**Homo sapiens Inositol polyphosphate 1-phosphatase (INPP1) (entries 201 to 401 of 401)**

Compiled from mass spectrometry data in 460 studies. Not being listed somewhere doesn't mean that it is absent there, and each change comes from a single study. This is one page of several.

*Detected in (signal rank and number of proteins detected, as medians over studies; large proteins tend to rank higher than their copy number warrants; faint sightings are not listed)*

- U2OS cells [#3700 of 7400 (7 studies, 2700 to 5500)]
- DLD-1 cells [#4000 of 8900 (3 studies, 3000 to 4400)]
- Huh7 cells (Homo sapiens with SARS coronavirus) [#3400 of 6500 (1 study)]
- differentiated neural progenitor cells [#3300 of 5900 (1 study)]
- myotubes [#3000 of 4800 (1 study)]
- SK-MEL-28 cells [#4400 of 11000 (1 study)]
- MDA-MB-231 cells [#3400 of 6400 (11 studies, middle half 2700 to 3800)]
- NCI-H292 cells [#3300 of 6000 (1 study)]
- aortic valve [#2700 of 3800 (1 study)]
- kidney tubular epithelial cells [#4200 of 9200 (1 study)]
- SD-1 cells [#3300 of 5700 (1 study)]
- COR-L24 cells [#4000 of 8500 (1 study)]
- midbrain organoids [#3400 of 6300 (1 study)]
- HaCaT cells [#3700 of 7100 (4 studies, 2300 to 4200)]
- SW480 cells [#4000 of 8200 (4 studies, 3300 to 5100)]
- KM12 cells [#3300 of 5500 (2 studies, 2000 to 4500)]
- LS174T cells [#3400 of 6000 (1 study)]
- THP-1 macrophages [#3200 of 5200 (6 studies, 1600 to 3900)]
- cholangiocytes [#3900 of 7500 (1 study)]
- monocyte-derived macrophages [#3400 of 5800 (1 study)]
- HepG2 cells [#4100 of 8200 (9 studies, middle half 3100 to 4200)]
- SUM159PT cells [#3600 of 6400 (2 studies, 3300 to 3900)]
- HFFF-TERT fibroblasts [#3800 of 6900 (2 studies, 3600 to 3900)]
- transplanted colon organoids [#3700 of 6700 (1 study)]
- bone marrow mesenchymal stromal cells [#3500 of 5800 (1 study)]
- lentoid bodies [#4300 of 8700 (1 study)]
- HEK293T cells [#3900 of 7100 (9 studies, middle half 2400 to 4300)]
- urothelial cells (Homo sapiens with BK polyomavirus) [#4000 of 7500 (1 study)]
- AML cells [#3600 of 6200 (2 studies, 3100 to 4200)]
- HEK293 cells [#4100 of 7700 (10 studies, middle half 3800 to 4900)]
- Huh7 cells (Homo sapiens with MERS coronavirus) [#3800 of 6900 (1 study)]
- SW1463 cells [#4300 of 8600 (1 study)]
- urothelial cells [#4000 of 7500 (1 study)]
- pleura [#3500 of 5500 (1 study)]
- exocrine pancreas parenchyma [#3600 of 5900 (1 study)]
- GAMG cells [#3800 of 6600 (1 study)]
- PC-3 cells [#3900 of 6900 (3 studies, 2700 to 4600)]
- MM.1S cells [#3900 of 6800 (2 studies, 3100 to 4800)]
- HCT-15 cells [#3500 of 5400 (1 study)]
- LPS141 cells [#4300 of 8200 (1 study)]
- medulloblastoma [#4200 of 7700 (2 studies, 3700 to 4600)]
- A549-ACE2 cells (Homo sapiens with Severe acute respiratory syndrome coronavirus 2) [#3800 of 6300 (1 study)]
- T24 cells [#4200 of 7700 (2 studies, 3800 to 4600)]
- ARPE-19 cells [#3900 of 6600 (2 studies, 2800 to 5000)]
- retinal pigment epithelium [#4100 of 7100 (1 study)]
- liver spheroids [#3700 of 5900 (1 study)]
- BLM cells [#4300 of 7700 (1 study)]
- CD34+ hematopoietic stem/progenitor cells [#4000 of 7000 (1 study)]
- cortical organoids [#3400 of 4900 (1 study)]
- HEL92.1.7 cells [#3700 of 5800 (1 study)]
- Caco-2 cells [#3500 of 5200 (3 studies, 2900 to 4100)]
- PANC-1 cells [#4400 of 7800 (3 studies, 4200 to 5400)]
- 1BR3-hTERT cells [#4300 of 7400 (1 study)]
- leukemic stem/progenitor cells [#4400 of 7800 (1 study)]
- mobilized peripheral blood CD34+ cells [#4500 of 8300 (1 study)]
- HCT116 cells [#4100 of 6700 (13 studies, middle half 3700 to 4900)]
- SKM-1 cells [#3900 of 6000 (1 study)]
- SH-SY5Y cells [#4700 of 8900 (6 studies, 660 to 6600)]
- A375 cells [#3900 of 6100 (7 studies, 2500 to 5600)]
- microglia [#4300 of 7200 (1 study)]
- SKOV3-IP1 cells [#4000 of 6300 (1 study)]
- Hs 578T cells [#3700 of 5500 (1 study)]
- cerebral organoids [#3700 of 5400 (1 study)]
- A549-hACE2 cells (Homo sapiens with Severe acute respiratory syndrome coronavirus 2) [#4100 of 6700 (1 study)]
- GP2d cells [#4000 of 6200 (1 study)]
- A549-hACE2 cells [#4200 of 6700 (1 study)]
- pericytes (Homo sapiens with Human immunodeficiency virus 1 with Severe acute respiratory syndrome coronavirus 2) [#4100 of 6500 (1 study)]
- SU.86.86 cells [#4600 of 7900 (1 study)]
- pericytes [#4200 of 6500 (1 study)]
- A549 cells [#4500 of 7700 (12 studies, middle half 3800 to 4900)]
- HUVEC-CS cells [#4000 of 5900 (1 study)]
- fibroblasts [#4300 of 7000 (4 studies, 1100 to 5300)]
- ovarian tumor [#4900 of 8900 (1 study)]
- kidney tubulointerstitium [#4300 of 6800 (1 study)]
- NB1 cells [#4800 of 8300 (2 studies, 4100 to 5400)]
- THP-1 cells [#4100 of 6100 (3 studies, 3900 to 4200)]
- thoracic aorta [#4300 of 6800 (1 study)]
- HEK293 Flp-In cells [#4800 of 8400 (1 study)]
- DKFZ-BT66 cells [#4000 of 5700 (1 study)]
- pericytes (Homo sapiens with Severe acute respiratory syndrome coronavirus 2) [#4300 of 6500 (1 study)]
- KG-1a cells [#4100 of 6000 (1 study)]
- HaCaT cells (Homo sapiens with Human alphaherpesvirus 1) [#4000 of 5800 (1 study)]
- A549-ACE2 cells [#4200 of 6300 (1 study)]
- OVCAR-8 cells [#4100 of 6000 (1 study)]
- fibroblasts (Homo sapiens with Murine respirovirus) [#4600 of 7300 (1 study)]
- iPSC-derived cardiomyocytes [#4300 of 6500 (1 study)]
- RCC4 cells [#4300 of 6300 (1 study)]
- kidney cortex [#4200 of 6200 (1 study)]
- colon goblet cells [#4500 of 6800 (1 study)]
- colon organoids [#4800 of 7500 (1 study)]
- MV4-11 cells [#4900 of 8100 (2 studies, 4500 to 5400)]
- mesenchymal stem cells [#4800 of 7500 (1 study)]
- MEL202 R625G-DEG cells [#5000 of 7900 (1 study)]
- fibroblasts (Homo sapiens with Human betaherpesvirus 5) [#4700 of 6900 (1 study)]
- MIA PaCa-2 cells [#4800 of 7300 (2 studies, 4000 to 5600)]
- HFFF2 cells (Homo sapiens with Human betaherpesvirus 5) [#4600 of 6800 (1 study)]
- iPSC-derived neural cells [#5200 of 8300 (1 study)]
- BE(2)-C cells [#4900 of 7400 (1 study)]
- SK-MEL-147 cells [#5100 of 8000 (1 study)]
- NCI-H1568 cells [#4900 of 7200 (1 study)]
- NALM-6 cells [#5200 of 8100 (1 study)]
- MDA-MB-468 cells [#6100 of 11000 (1 study)]
- SK-MEL-2 cells [#5300 of 8000 (1 study)]
- iPSC-derived neuronal cells [#5100 of 7600 (1 study)]
- LP-1 cells [#5300 of 8100 (1 study)]
- T-REx-293 cells [#5600 of 8900 (1 study)]
- trophectoderm-like cells [#5500 of 8600 (1 study)]
- IMR-90 cells [#5200 of 7500 (1 study)]
- NCI-H929 cells [#5500 of 8500 (1 study)]
- HT-1080 cells [#5600 of 8500 (2 studies, 5500 to 5700)]

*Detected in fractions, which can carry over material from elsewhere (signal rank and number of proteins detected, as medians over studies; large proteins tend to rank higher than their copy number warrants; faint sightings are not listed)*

- brain white matter, myelin [#990 of 4600 (1 study)]
- LS1034 cells, culture medium [#1200 of 5700 (1 study)]
- MDA-MB-231 cells, cytosol [#1200 of 4200 (1 study)]

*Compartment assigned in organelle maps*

- cytosol [HEK293 cells, CFBE41o- cells]
- nucleus [SGBS preadipocytes]

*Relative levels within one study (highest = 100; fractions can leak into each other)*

- pleura cancer cell lines 100, stomach cancer cell lines 93, thyroid cancer cells 76, large intestine cancer cell lines 74, down to breast cancer cell lines 26
- HCC1937 cells 100, HCC70 cells 64, HCC1187 cells 28, LCC2 cells 26, down to SK-BR-3 cells 18
- MDA-MB-157 cells 100, CAL-51 cells 98, HCC38 cells 80, HCC1143 cells 53, down to T47D cells 17
- MDA-MB-231 cells 100, HCC1937 cells 76, HCC2157 cells 59, MDA-MB-453 cells 46, down to SUM185PE cells 28
- HT-29 cells 100, RKO cells 13, induced pluripotent stem cells 6
- SK-MEL-3 cells 100, SK-MEL-1 cells 100, G-361 cells 70, RPMI-7951 cells 63, down to SH-4 cells 45
- TALL-104 cells 100, CCRF-SB cells 97, MHH-CALL-2 cells 62, COG-LL-356h cells 62, down to Jurkat cells 5
- TT cells 100, COR-L24 cells 24, SU.86.86 cells 14, KYSE-270 cells 4
- HUVEC 100, iPSC-derived endothelial cells 47
- RPE1 cells 100, U2OS cells 67, HCT116 cells 64, HEK293T cells 35
- PLC/PRF/5 cells 100, Huh7 cells 79, Hep3B cells 68, SNU-387 cells 61, down to HLE cells 12
- AsPC-1 cells 100, SW1990 cells 41, HPAC cells 32, Panc 10.05 cells 10, down to MIA PaCa-2 cells 1
- PLC/PRF/5 cells 100, Huh7 cells 79, Hep3B cells 68, SNU-387 cells 60, down to PH5CM-LTb1 cells 9
- K562 cells 100, NOMO-1 cells 70, MOLM-16 cells 39

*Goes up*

- human A549 lung carcinoma cells (lysate) | actinomycin D + nutlin-3a vs untreated | 4.8× (n=3)
- human A549 lung adenocarcinoma cells | bleomycin (60 ug/mL, 72 h) vs DMSO control | 1.7× (n=5)
- human A549 lung carcinoma cells | cisplatin vs dimethylformamide vehicle | 1.8× (n=5)
- human Calu-3 cells | SARS-CoV-2 infection (24 h) vs mock | 1.7× (n=3)
- 10-week cortical organoids differentiated from human induced pluripotent stem cells vs human induced pluripotent stem cells (UCLiOO017-A-1 line) | cortical organoids (IDMA medium) vs undifferentiated iPSCs | quantified only in IDMA organoid (n=3)
- 10-week cortical organoids differentiated from human induced pluripotent stem cells vs human induced pluripotent stem cells (UCLiOO017-A-1 line) | cortical organoids (BrainPhys medium) vs undifferentiated iPSCs | quantified only in BrainPhys organoid (n=3)
- microdissected parenchymal regions of pancreas from pancreatic ductal adenocarcinoma patients | neoplastic parenchyma vs histologically healthy acinar parenchyma | 4.6× (n=9)
- human GSC456 glioblastoma stem cells | YRDC knockdown vs control knockdown, both in high threonine medium | 1.6× (n=4)
- human HEK293 cells | MFN2 knockout vs wild type | 1.5× (n=5)
- human HEK293 cells | COX6B1 knockout vs wild type | 1.6× (n=3)
- human HEK293 cells | ATP5F1B knockout vs wild type | 1.7× (n=3)
- human HEK293T cells | DMAC1 knockout vs wild type | 1.7× (n=3)
- 3D spheroids of primary human hepatocytes | serum-free substitute vs fetal bovine serum at seeding, 1 week culture | quantified only in Serum-free week 1 (n=4)
- 3D spheroids of primary human hepatocytes | serum-free substitute vs fetal bovine serum at seeding, 2 weeks culture | quantified only in Serum-free week 2 (n=4)
- human HT29 colorectal cancer cells | PHD2 and GSTP1 double knockout vs control | 2× (n=3)
- proliferative early-passage human IMR90 lung fibroblasts | serum starvation (0.01% FBS, 1 day) vs complete medium | 1.6× (n=3)
- H9 human embryonic stem cells differentiating into induced neurons by NGN2 induction | day 1 vs day 0 of neuronal differentiation | 8.5× (n=2)
- H9 human embryonic stem cells differentiating into induced neurons by NGN2 induction | day 2 vs day 0 of neuronal differentiation | 9.4× (n=2)
- H9 human embryonic stem cells differentiating into induced neurons by NGN2 induction | day 4 vs day 0 of neuronal differentiation | 8.6× (n=2)
- H9 human embryonic stem cells differentiating into induced neurons by NGN2 induction | day 6 vs day 0 of neuronal differentiation | 6.7× (n=2); this study has 3 more such comparisons
- human iPSC-derived cells carrying doxycycline-inducible NGN2, cultured feeder-free | day 7 of neuronal induction vs undifferentiated iPSCs | quantified only in Day 7 neurons (n=3)
- human iPSC-derived cells carrying doxycycline-inducible NGN2, cultured feeder-free | day 14 of neuronal induction vs undifferentiated iPSCs | quantified only in Day 14 neurons (n=3)
- human iPSC-derived cardiomyocytes | day 60 vs day 5 of maturation, wild type | 3.4× (n=3)
- human iPSC-derived cardiomyocytes | day 60 vs day 5 of maturation, cTnC D65A mutant | 4.5× (n=3)
- human induced pluripotent stem cells differentiated into keratinocytes in culture | day 17 of differentiation vs day 0 | 11× (n=5)
- human KOLF2.1J iPSCs differentiated into neurons in culture | day 3 of neuronal differentiation vs undifferentiated iPSCs | 420× (n=5)
- human KOLF2.1J iPSCs differentiated into neurons in culture | day 7 of neuronal differentiation vs undifferentiated iPSCs | 290× (n=5)
- human KOLF2.1J iPSCs differentiated into neurons in culture | day 10 of neuronal differentiation vs undifferentiated iPSCs | 410× (n=5)
- human KOLF2.1J iPSCs differentiated into neurons in culture | day 14 of neuronal differentiation vs undifferentiated iPSCs | 510× (n=5); this study has 2 more such comparisons
- human jejunal enteroids derived from adult stem cells | basal-out suspension culture vs Matrigel culture, both in differentiation medium for 6 days | 1.8× (n=4)
- human K562 cells with SNORD127 gene inactivated | PMA vs untreated, in SNORD127-inactivated cells | 2.1× (n=3)
- human K562 cells with SNORD98 gene inactivated | PMA vs untreated, in SNORD98-inactivated cells | quantified only in SNORD98 KO PMA (n=4)
- human K562 chronic myeloid leukemia cells and their imatinib-resistant derivative ImR | imatinib-resistant ImR vs parental K562, both drug-free | 2.6× (n=4)
- human LUHMES cells differentiated towards neurons in culture | day 15 of differentiation vs day 0, wild type | 5.9× (n=3)
- human MCF7 breast cancer cells | long-term estrogen deprivation vs parental regular medium | 1.6× (n=3)
- monocyte-derived myeloid cells from healthy human blood donors | CAF-induced MDSC vs immature dendritic cells | quantified only in CAF-induced MDSC (n=3)
- human OCI-Ly18 diffuse large B cell lymphoma cells | EZH2 inhibitor vs DMSO | 2.5× (n=4)
- human OCI-Ly18 diffuse large B cell lymphoma cells | DOT1L inhibitor plus EZH2 inhibitor vs DMSO | 2.8× (n=4)
- human PANC-1 pancreatic cancer cells | RMC-7977 (168 h) vs DMSO | 2.2× (n=3)
- pancreatic cells differentiated in vitro from human embryonic stem cell line HUES8 | day 59 duct-like organoids vs day 13 pancreatic progenitors | 3.8× (n=3)
- human PaTu-8902 pancreatic cancer cells | 5 uM brequinar (7 days) vs DMSO | 1.4× (n=3)
- human RD embryonal rhabdomyosarcoma cells | STAU1 knockdown vs control | 2.8× (n=3)
- human ReNcell neural stem cells differentiated into neurons | day 8 vs day 0 of neuronal induction, 2D culture | 1.6× (n=2)
- human ReNcell neural stem cells differentiated into neurons | day 18 vs day 0 of neuronal induction, 2D culture | 1.8× (n=2)
- human SH-SY5Y neuroblastoma cells | FT671 vs DMSO, undifferentiated | 2.7× (n=3)
- human SH-SY5Y neuroblastoma cells | retinoic acid then retinoic acid plus TPA in 3% FBS for 6 days vs undifferentiated | 3.3× (n=3)
- human SW620 colorectal adenocarcinoma cells vs human SW480 colorectal adenocarcinoma cells | SW620 vs SW480 cells | 1.5× (n=3)
- human U2OS osteosarcoma cells | Nutlin-3a (24 h) vs DMSO, in parental cells | 2× (n=10)
- human U2OS osteosarcoma cells | Nutlin-3a (24 h) vs DMSO, in RFX7 knock-out cells | 1.8× (n=10)
- human WaGa Merkel cell carcinoma cells | TA shRNA knockdown vs wild type (10 days) | 2.1× (n=3)

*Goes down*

- primary B cells isolated from human peripheral blood and cultured | EBV infection (4 days) vs uninfected | 1.6× (n=3)
- surgically resected breast tissue from patients with triple-negative breast cancer | triple-negative breast tumor vs matched adjacent non-tumor tissue | 1.7× (n=9)
- human C3A hepatocellular carcinoma cells | 3D culture vs 2D culture | 1.9× (n=3)
- human HFFF-TERT fibroblasts | MG132 (from 2 h after infection) vs no MG132, in vaccinia virus infection at 12 h | 1.3× (n=3)
- human induced pluripotent stem cells 201B7 vs human dermal fibroblasts HDF1388 in culture | iPSC 201B7 vs parental dermal fibroblasts | 11× (n=3)
- human NGN3-inducible iPSC-derived neurons (NGN3m line) differentiated in culture | day 5 vs day 3 of doxycycline-induced NGN3 differentiation | 2.6× (n=3)
- human K562 cells stably transduced with a lentiviral vector | LIN28A overexpression vs empty vector | 1.8× (n=3)
- human LM3 hepatocellular carcinoma cells | MALAT1 knockdown vs negative control | quantified only in control (n=3)
- human LNCaP prostate cancer cells vs human RWPE-1 benign prostate epithelial cells | LNCaP prostate cancer cells vs benign RWPE-1 cells, both in MEM | quantified only in RWPE-1 MEM (n=3)
- human MCF7 breast cancer cells | tamoxifen-resistant (TAMR) cells with 4-hydroxytamoxifen vs parental cells in normal medium | 4.6× (n=3)
- human PC3 prostate cancer cells vs human RWPE-1 benign prostate epithelial cells | PC3 prostate cancer cells vs benign RWPE-1 cells, both in MEM | 6.2× (n=3)
- human RWPE-1 benign prostate epithelial cells | KSFM vs MEM culture medium in RWPE-1 cells | 2.4× (n=3)

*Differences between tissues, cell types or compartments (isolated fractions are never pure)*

- extracellular vesicles isolated by density gradient from postmortem brain tissue of individuals with Alzheimer's disease | density fraction 4 (endo-lysosomal-enriched EVs) vs fraction 1 (plasma membrane-enriched EVs) | 2.3× lower (n=8)
- extracellular vesicles isolated by density gradient from postmortem brain tissue of individuals with Alzheimer's disease | density fraction 7 (mitochondria-enriched EVs) vs fraction 4 (endo-lysosomal-enriched EVs) | 1.7× lower (n=8)
- extracellular vesicles isolated by density gradient from postmortem brain tissue of individuals with Alzheimer's disease | density fraction 8 vs fraction 1 | 3.1× lower (n=5)
- Homo sapiens CD4+ T cells | nucleus vs cytosol, resting cells | 11× lower (n=3)
- Homo sapiens CD4+ T cells | membrane/organelle fraction vs cytosol, resting cells | 4.1× lower (n=3)
- cortical brain tissue of healthy adult humans | isolated cerebral vessels vs bulk cortical tissue | 4.6× lower (n=4)
- Homo sapiens | HLE cells vs PH5CH hepatocytes | 1.6× lower (n=3)
- Homo sapiens | HT-29 cells vs iPSCs | 16× higher (n=3)
- Homo sapiens | Huh-7 Lunet hepatoma cells vs HEK293 cells | quantified only in Huh-7 Lunet (n=4)
- Homo sapiens iPSC-derived cortical neurons | neurites vs somata, wild-type ZNF804A | 2.4× higher (n=5)